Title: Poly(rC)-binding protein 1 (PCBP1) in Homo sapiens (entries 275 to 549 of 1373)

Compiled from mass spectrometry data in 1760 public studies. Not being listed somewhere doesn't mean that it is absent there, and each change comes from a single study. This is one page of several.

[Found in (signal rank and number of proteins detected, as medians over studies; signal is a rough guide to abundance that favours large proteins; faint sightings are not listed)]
- HEK293T cells (Homo sapiens with Human immunodeficiency virus 2) [#78 of 820 (1 study)]
- HEK293 cells [#200 of 5300 (54 studies, middle half 130 to 270)]
- HGEK-16 gingival keratinocytes (Homo sapiens with Aggregatibacter aphrophilus with Aggregatibacter actinomycetemcomitans) [#160 of 3300 (1 study)]
- MIA PaCa-2 cells [#200 of 5100 (13 studies, middle half 160 to 250)]
- head and neck squamous cell carcinoma tumor [#260 of 9200 (1 study)]
- MKL-1 cells (Homo sapiens with Merkel cell polyomavirus) [#170 of 3900 (1 study)]
- OCI-AML3 cells [#180 of 4300 (3 studies, 120 to 260)]
- oral squamous cell carcinoma [#190 of 4600 (1 study)]
- colon cancer cells [#220 of 6100 (1 study)]
- testicular peritubular cells [#140 of 2600 (2 studies, 110 to 170)]
- intestinal organoids [#96 of 1200 (2 studies, 88 to 100)]
- bone marrow mesenchymal progenitor cells [#160 of 3500 (1 study)]
- SCaBER cells [#200 of 5400 (1 study)]
- T24 cells [#180 of 4400 (4 studies, 63 to 530)]
- HEK293A cells [#180 of 4400 (1 study)]
- SK-BR-3 cells [#210 of 5600 (3 studies, 76 to 270)]
- OVCAR-3 cells [#240 of 7300 (3 studies, 150 to 1000)]
- HPDE cells [#140 of 2500 (1 study)]
- small airway [#140 of 2600 (1 study)]
- HFF-1 cells [#190 of 4700 (4 studies, 160 to 340)]
- rectal cancer [#180 of 4000 (1 study)]
- dentate gyrus [#200 of 4900 (1 study)]
- monocyte-derived dendritic cells [#130 of 2100 (1 study)]
- monocytes (Homo sapiens with Zika virus) [#150 of 2800 (1 study)]
- Caki-2 cells [#86 of 910 (1 study)]
- HEK293T cells [#200 of 4900 (49 studies, middle half 130 to 290)]
- AGS cells [#210 of 5300 (3 studies, 190 to 260)]
- metastatic tumor [#130 of 2100 (1 study)]
- IMR-32 cells [#160 of 3200 (1 study)]
- 2-cell embryo [#230 of 6100 (1 study)]
- C-33 A cells [#110 of 1400 (1 study)]
- HT-1080 cells [#210 of 5000 (5 studies, 130 to 280)]
- distal colon [#120 of 1600 (1 study)]
- teratoma [#170 of 3400 (1 study)]
- MOLM-13 cells [#200 of 4800 (4 studies, 140 to 260)]
- THP-1 cells (Homo sapiens with Mycobacterium marinum) [#160 of 3100 (1 study)]
- SEM cells [#260 of 8100 (1 study)]
- MelJuSo cells [#210 of 5000 (2 studies, 71 to 340)]
- 451Lu cells [#180 of 4000 (1 study)]
- HFF-1 cells (Homo sapiens with Monkeypox virus) [#160 of 3000 (1 study)]
- SK-MEL-28 cells [#250 of 7000 (2 studies, 150 to 340)]
- blastocyst [#220 of 5800 (1 study)]
- SW1463 cells [#280 of 8600 (1 study)]
- ascending colon [#140 of 2300 (1 study)]
- MDA-MB-468 cells [#220 of 5600 (5 studies, 120 to 420)]
- HL-60 cells [#200 of 4600 (6 studies, 73 to 1000)]
- mammary xenograft tumor (Homo sapiens with Mus musculus) [#270 of 8100 (1 study)]
- microglia [#250 of 7200 (1 study)]
- A549-hACE2 cells [#240 of 6700 (1 study)]
- U937 cells [#220 of 5400 (6 studies, 85 to 670)]
- reticulocytes [#100 of 1200 (1 study)]
- intestinal organoid monolayers (Homo sapiens with microbial community) [#240 of 6300 (1 study)]
- SKOV3-IP1 cells [#240 of 6300 (1 study)]
- bronchial epithelial cells (Homo sapiens with Severe acute respiratory syndrome coronavirus 2) [#220 of 5400 (1 study)]
- RH36 cells [#200 of 4300 (1 study)]
- cerebral organoids [#220 of 5400 (9 studies, middle half 180 to 380)]
- adipose tissue mast cells [#160 of 3000 (1 study)]
- brain microvascular endothelial cells [#210 of 4900 (5 studies, 130 to 250)]
- pluripotent stem cell-derived neurons [#190 of 4100 (1 study)]
- iPSC-derived midbrain dopaminergic neurons [#250 of 6800 (2 studies, 160 to 340)]
- U2OS cells [#210 of 4800 (20 studies, middle half 140 to 330)]
- dental pulp stem cells [#200 of 4400 (1 study)]
- LUHMES cells [#210 of 4700 (2 studies, 180 to 250)]
- skin mast cells [#170 of 2900 (1 study)]
- SUM159PT cells [#230 of 5600 (6 studies, 70 to 420)]
- A431 cells [#240 of 6200 (4 studies, 31 to 550)]
- iPSC-derived cardiomyocytes [#210 of 4600 (8 studies, middle half 170 to 250)]
- HCT116 cells [#220 of 5300 (33 studies, middle half 160 to 290)]
- granulosa cells [#200 of 4000 (4 studies, 60 to 320)]
- SNU-387 cells [#250 of 6300 (2 studies, 200 to 290)]
- proximal colon [#120 of 1600 (1 study)]
- LGG275 astrocytoma cells [#230 of 5300 (1 study)]
- alveolar type 2 epithelial cells [#160 of 2600 (1 study)]
- A549-hACE2 cells (Homo sapiens with Severe acute respiratory syndrome coronavirus 2) [#260 of 6700 (1 study)]
- cardiac organoids [#230 of 5200 (2 studies, 120 to 330)]
- pancreatic tumor [#270 of 7600 (3 studies, 230 to 350)]
- keratinocytes [#200 of 4000 (5 studies, 130 to 340)]
- umbilical vein endothelial cells [#200 of 4100 (6 studies, 130 to 460)]
- T-REx-293 cells [#260 of 7100 (2 studies, 230 to 300)]
- iPSC-derived myoblasts [#240 of 5700 (1 study)]
- breast tumor [#180 of 3200 (9 studies, middle half 140 to 320)]
- pancreatic neuroendocrine neoplasm [#260 of 7000 (1 study)]
- 2102Ep cells [#180 of 3200 (1 study)]
- HMEC-1 cells [#180 of 3300 (1 study)]
- 92-1 cells [#170 of 2900 (1 study)]
- WPMY-1 cells [#180 of 3100 (1 study)]
- COR-L24 cells [#290 of 8500 (1 study)]
- SK-N-SH cells [#180 of 3300 (1 study)]
- THP-1 macrophages [#220 of 4800 (10 studies, middle half 180 to 420)]
- THP-1 cells [#210 of 4400 (20 studies, middle half 120 to 280)]
- IMR-90 cells [#280 of 7500 (1 study)]
- CaOV3 cells [#230 of 5000 (1 study)]
- nasal epithelium ALI culture (Homo sapiens with Severe acute respiratory syndrome coronavirus 2) [#210 of 4300 (1 study)]
- nasal epithelium ALI culture [#210 of 4300 (1 study)]
- NCI-H292 cells [#140 of 2000 (1 study)]
- RD cells (Homo sapiens with Enterovirus A71) [#160 of 2600 (1 study)]
- synovial fibroblasts [#150 of 2200 (3 studies, 110 to 350)]
- NT2 cells [#250 of 6100 (2 studies, 150 to 360)]
- adipose-derived stem cells [#180 of 3100 (1 study)]
- skeletal muscle myotubes [#190 of 3400 (2 studies, 140 to 240)]
- patient-derived glioblastoma cells [#210 of 4100 (1 study)]
- skin fibroblasts [#210 of 4100 (9 studies, middle half 120 to 230)]
- HaCaT cells [#160 of 2300 (10 studies, middle half 110 to 270)]
- T2 cells [#220 of 4700 (1 study)]
- thyroid gland [#210 of 4000 (3 studies, 200 to 260)]
- germinal vesicle oocytes [#260 of 6000 (1 study)]
- trophectoderm stem cells [#180 of 3000 (1 study)]
- bone marrow plasma cells [#230 of 4900 (2 studies, 210 to 250)]
- MRC-5 cells (Homo sapiens with Simian adenovirus Y25 with Severe acute respiratory syndrome coronavirus 2) [#260 of 5900 (1 study)]
- stem cell-derived islets [#230 of 4700 (1 study)]
- BJ-5ta cells [#270 of 6400 (1 study)]
- hepatic progenitor cells [#190 of 3400 (1 study)]
- CHLA-266 cells [#170 of 2700 (1 study)]
- KGN cells [#210 of 4100 (3 studies, 200 to 220)]
- HGEK-16 gingival keratinocytes (Homo sapiens with Aggregatibacter actinomycetemcomitans) [#190 of 3300 (1 study)]
- CD4+ T cells [#170 of 2700 (5 studies, 30 to 340)]
- A-498 cells [#290 of 7400 (1 study)]
- epithelium overlying fibroblastic foci [#170 of 2500 (1 study)]
- HFFF2 cells [#270 of 6700 (1 study)]
- pancreatic islets [#230 of 4700 (3 studies, 200 to 240)]
- bronchial epithelial cells (Homo sapiens with Severe acute respiratory syndrome-related coronavirus) [#250 of 5400 (1 study)]
- T-ALL cells [#290 of 7500 (1 study)]
- HFE cells [#140 of 1700 (1 study)]
- SK-N-SH cells (Homo sapiens with Japanese encephalitis virus) [#190 of 3200 (1 study)]
- GSC456 glioblastoma stem cells [#280 of 7000 (1 study)]
- EA.hy926 cells [#300 of 7900 (2 studies, 110 to 490)]
- PC-3 and PC-3M cells [#170 of 2600 (1 study)]
- TT cells [#310 of 8100 (1 study)]
- differentiated neurons [#190 of 3200 (1 study)]
- colon submucosa/wall [#190 of 3000 (1 study)]
- skin-derived mast cells [#220 of 4100 (1 study)]
- 22Rv1 cells [#240 of 5100 (9 studies, middle half 150 to 280)]
- Huh7 cells (Homo sapiens with Dengue virus) [#150 of 1800 (1 study)]
- UPMM3 cells [#200 of 3200 (1 study)]
- HPNE cells [#180 of 2600 (2 studies, 160 to 190)]
- SK-OV-3 cells [#200 of 3400 (6 studies, 150 to 250)]
- dermal fibroblasts [#250 of 5300 (10 studies, middle half 180 to 450)]
- H4 neuroglioma cells [#200 of 3500 (1 study)]
- menstrual blood-derived mesenchymal stem cells [#120 of 1300 (1 study)]
- CD34+ bone marrow cells [#220 of 4100 (1 study)]
- paraganglioma [#210 of 3500 (1 study)]
- intermediate monocytes [#220 of 4100 (1 study)]
- Caco-2 cells (Homo sapiens with Severe acute respiratory syndrome coronavirus 2) [#250 of 5100 (4 studies, 150 to 550)]
- NIH:OVCAR-3 cells [#250 of 4900 (1 study)]
- ileum [#210 of 3500 (1 study)]
- MDA-MB-436 cells [#140 of 1600 (1 study)]
- KURAMOCHI cells [#250 of 5100 (1 study)]
- dermal lymphatic endothelial cells [#240 of 4600 (1 study)]
- SiHa cells [#130 of 1400 (1 study)]
- colon mucosa [#220 of 3700 (4 studies, 170 to 300)]
- air-liquid interface bronchial epithelial cultures (Homo sapiens with Rhinovirus C) [#160 of 1900 (1 study)]
- pancreatic cancer cell lines [#210 of 3500 (1 study)]
- pancreatic ductal adenocarcinoma cells [#140 of 1400 (1 study)]
- H1944 cells [#180 of 2700 (1 study)]
- HSMM-C3 cells [#230 of 4100 (1 study)]
- SK-N-SH cells (Homo sapiens with West Nile virus) [#200 of 3200 (1 study)]
- HSC-6 cells [#200 of 3200 (1 study)]
- cytotrophoblast progenitor cells [#200 of 2900 (1 study)]
- NCH82 cells [#180 of 2600 (1 study)]
- OVSAHO cells [#260 of 5000 (1 study)]
- Huh7 xenograft tumor (Homo sapiens with Mus musculus) [#240 of 4400 (1 study)]
- colorectal tumor [#230 of 4000 (5 studies, 130 to 250)]
- iPSC-derived astrocytes [#300 of 6800 (4 studies, 160 to 1400)]
- terminal ileum [#140 of 1500 (1 study)]
- circulating osteoprogenitor cells [#200 of 2900 (1 study)]
- exocrine pancreas [#280 of 5800 (2 studies, 260 to 300)]
- HGEK-16 gingival keratinocytes (Homo sapiens with Aggregatibacter aphrophilus) [#210 of 3300 (1 study)]
- stem cell-derived cardiomyocyte aggregates [#230 of 4000 (1 study)]
- EGI-1 cells [#280 of 5800 (1 study)]
- HGEK-16 gingival keratinocytes [#200 of 3100 (1 study)]
- differentiated neural progenitor cells [#280 of 5900 (1 study)]
- cardiac microtissue [#210 of 3300 (1 study)]
- Caco-2 cells [#250 of 4500 (7 studies, 87 to 530)]
- SK-N-BE(2) cells (Homo sapiens with Human alphaherpesvirus 3) [#280 of 5600 (1 study)]
- lymphoblastoid cells [#220 of 3600 (2 studies, 170 to 280)]
- LNCaP cells [#260 of 5000 (8 studies, middle half 130 to 430)]
- GAMG cells [#310 of 7000 (2 studies, 150 to 470)]
- bladder cancer cell lines [#260 of 4900 (1 study)]
- articular chondrocytes [#240 of 4000 (2 studies, 230 to 240)]
- carotid artery [#180 of 2200 (1 study)]
- ovarian carcinoma [#250 of 4400 (1 study)]
- colon organoids [#220 of 3300 (3 studies, 88 to 320)]
- bronchial epithelial cells [#230 of 3700 (3 studies, 110 to 420)]
- MDA-MB-231 cells [#240 of 4100 (40 studies, middle half 110 to 340)]
- adrenal gland [#300 of 6300 (3 studies, 210 to 330)]
- liver sinusoidal endothelial cells [#320 of 6800 (1 study)]
- DAOY cells [#300 of 5900 (2 studies, 72 to 520)]
- ERα-CALUX cells [#260 of 4700 (1 study)]
- astrocytes [#240 of 4000 (3 studies, 220 to 1100)]
- A549 cells (Homo sapiens with Human adenovirus C serotype 5) [#290 of 5600 (1 study)]
- transplanted colon organoids [#260 of 4700 (1 study)]
- HCC827 cells [#260 of 4500 (2 studies, 200 to 330)]
- mammary epithelial and breast cancer cell lines [#260 of 4300 (1 study)]
- KM12 cells [#290 of 5500 (2 studies, 280 to 300)]
- diffuse intrinsic pontine glioma cells [#200 of 2600 (1 study)]
- CFPAC-1 cells [#180 of 2200 (2 studies, 120 to 250)]
- MKN cells [#190 of 2200 (1 study)]
- UPMD2 cells [#220 of 3200 (1 study)]
- skin tumor [#240 of 3500 (2 studies, 170 to 300)]
- WI-38 cells [#200 of 2500 (1 study)]
- KMS-34 cells [#270 of 4700 (1 study)]
- enteroids [#320 of 6300 (1 study)]
- SCC13 cells [#260 of 4400 (1 study)]
- monocyte-derived macrophages [#250 of 3900 (10 studies, middle half 210 to 310)]
- pancreas [#240 of 3600 (6 studies, 130 to 510)]
- A549 cells (Homo sapiens with Influenza B virus) [#290 of 5300 (1 study)]
- anus [#200 of 2600 (1 study)]
- SCC61 cells [#230 of 3300 (1 study)]
- Capan-2 cells [#200 of 2400 (3 studies, 140 to 250)]
- Hs68 cells [#140 of 1200 (1 study)]
- MCF10A cells [#240 of 3400 (11 studies, middle half 190 to 340)]
- differentiated SH-SY5Y cells [#150 of 1300 (1 study)]
- BT-474 cells [#310 of 5800 (4 studies, 130 to 1900)]
- low-density neutrophils [#230 of 3200 (1 study)]
- bone marrow reticulocytes [#170 of 1700 (1 study)]
- HPAC cells [#190 of 2200 (2 studies, 130 to 260)]
- mesenchymal stem cells [#280 of 4800 (4 studies, 170 to 1800)]
- UPMM2 cells [#220 of 3000 (1 study)]
- placental villi [#230 of 3200 (1 study)]
- motor cortex [#230 of 3000 (1 study)]
- BLM cells [#360 of 7700 (1 study)]
- MO3.13 cells [#180 of 1800 (4 studies, 72 to 400)]
- AC16 cells [#330 of 6500 (2 studies, 240 to 430)]
- CD4+CCR6+ T cells [#290 of 5000 (1 study)]
- myoblasts [#220 of 2700 (2 studies, 150 to 280)]
- macrophages [#250 of 3600 (2 studies, 200 to 310)]
- A549 cells (Homo sapiens with Influenza A virus) [#350 of 7100 (4 studies, 160 to 610)]
- OMM2.3 cells [#240 of 3300 (1 study)]
- iPSC-derived retinal pigment epithelium [#370 of 7600 (1 study)]
- HFE145 cells [#210 of 2400 (1 study)]
- Ishikawa cells [#310 of 5400 (2 studies, 300 to 330)]
- JSQ-3 cells [#240 of 3300 (1 study)]
- SeAx cells [#250 of 3500 (1 study)]
- Caki-1 cells [#180 of 1700 (2 studies, 130 to 220)]
- cardiac fibroblasts [#240 of 3200 (2 studies, 240 to 250)]
- 1411H cells [#200 of 2100 (1 study)]
- vertebra bone marrow [#320 of 5400 (1 study)]
- MDA-MB-435 cells [#200 of 2000 (1 study)]
- hTERT-BJ-5ta fibroblasts [#210 of 2300 (1 study)]
- NCM460 cells [#160 of 1300 (1 study)]
- MRC-5 cells [#260 of 3500 (3 studies, 190 to 1200)]
- myospheres [#220 of 2500 (1 study)]
- OE33 cells [#300 of 4600 (2 studies, 200 to 410)]
- SK-N-BE(2)-C cells [#310 of 4700 (1 study)]
- occipital cortex [#280 of 3800 (1 study)]
- colon [#270 of 3500 (10 studies, middle half 210 to 330)]
- HK-2 cells [#310 of 4600 (2 studies, 170 to 440)]
- BT12 cells [#220 of 2400 (1 study)]
- coronary artery smooth muscle cells [#270 of 3600 (2 studies, 240 to 310)]
- prostate [#230 of 2500 (4 studies, 140 to 340)]
- luminal progenitor cells [#350 of 5800 (1 study)]
- CuFi-5 cells [#280 of 3700 (1 study)]
- placental villi (Homo sapiens with Zika virus) [#260 of 3200 (1 study)]
- colon goblet cells [#380 of 6800 (1 study)]
- cortical neurons [#220 of 2200 (1 study)]
- NCI-H929 cells [#430 of 8500 (1 study)]
- gastric cancer cell lines [#400 of 7500 (1 study)]
- SU.86.86 cells [#420 of 7900 (1 study)]
- KYSE-270 cells [#430 of 8300 (1 study)]
- Tig120 fibroblasts [#280 of 3500 (1 study)]
- HCA2 fibroblasts [#210 of 2000 (1 study)]
- myotubes [#240 of 2500 (3 studies, 150 to 260)]
- 293T cells [#350 of 5400 (2 studies, 200 to 500)]
- white blood cells [#220 of 2100 (2 studies, 96 to 340)]
- kidney tubular epithelial cells [#460 of 9200 (1 study)]
- Hs 766T cells [#230 of 2400 (2 studies, 170 to 290)]
- U251 cells [#350 of 5400 (3 studies, 310 to 1000)]
- PNT1A cells [#350 of 5300 (1 study)]
- ARPE-19 cells [#390 of 6600 (2 studies, 140 to 640)]
- esophageal epithelium [#240 of 2500 (1 study)]
- SQ20B cells [#270 of 3200 (1 study)]
- OV81.2 cells [#410 of 7200 (1 study)]
- lymph node [#220 of 2000 (1 study)]
- BeWo b30 cells [#310 of 4000 (1 study)]
- lung airway cells [#190 of 1500 (1 study)]